## F9 (Coagulation factor IX) in Sus scrofa [P16293]

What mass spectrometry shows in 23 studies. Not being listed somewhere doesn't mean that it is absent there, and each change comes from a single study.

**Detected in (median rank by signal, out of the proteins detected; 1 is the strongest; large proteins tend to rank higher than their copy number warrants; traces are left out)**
blood plasma [rank 74 of 1000 (1 study)]
cerebrospinal fluid [rank 120 of 740 (1 study)]
blood serum [rank 120 of 320 (1 study)]
artery [rank 340 of 2100 (1 study)]
breast [rank 580 of 2200 (1 study)]
pituitary gland [rank 1300 of 6400 (1 study)]
skeletal muscle [rank 950 of 3000 (1 study)]
cecum [rank 1100 of 3500 (1 study)]
heart left ventricle [rank 940 of 2400 (2 studies, 840 to 1000)]
left ventricle [rank 1400 of 5000 (1 study)]
lung [rank 1400 of 4600 (1 study)]
lung upper lobe [rank 1200 of 2900 (1 study)]
liver [rank 1400 of 3700 (2 studies, 1200 to 1600)]
right ventricle [rank 1600 of 5000 (1 study)]
lung [rank 1800 of 6100 (1 study)]
right atrium [rank 1700 of 5200 (1 study)]
left atrium [rank 1900 of 5200 (1 study)]
lung lower lobe [rank 1500 of 3200 (1 study)]
proximal colon [rank 1600 of 3500 (1 study)]
distal colon [rank 1600 of 3200 (1 study)]
heart [rank 1400 of 2400 (1 study)]
stomach pylorus [rank 2000 of 3000 (1 study)]
duodenum [rank 2400 of 3500 (1 study)]
granulosa cells [rank 2800 of 4300 (1 study)]
pancreas [rank 3600 of 6500 (2 studies, 3000 to 4200)]
longissimus dorsi muscle [rank 3500 of 5100 (1 study)]

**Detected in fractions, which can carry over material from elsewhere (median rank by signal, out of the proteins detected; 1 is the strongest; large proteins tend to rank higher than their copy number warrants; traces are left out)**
blood plasma, depleted of abundant proteins [rank 98 of 1100 (1 study)]
kidney, cytosol [rank 390 of 1600 (1 study)]

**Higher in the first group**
240 days vs 60 days of age — backfat of Ningxiang barrow pigs — 2× (n=3)
6 months vs 0 months old, large-body Lijiang pigs — longissimus dorsi muscle of large-body Lijiang pigs — 2.2× (n=3)
6 months vs 0 months old, small-body Lijiang pigs — longissimus dorsi muscle of small-body Lijiang pigs — 2.8× (n=3)

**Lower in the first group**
abdominal sepsis with early APRV vs sham laparotomy — blood plasma of female Yorkshire pigs depleted of abundant proteins, 36 h into the experiment — 1.7× (n=4)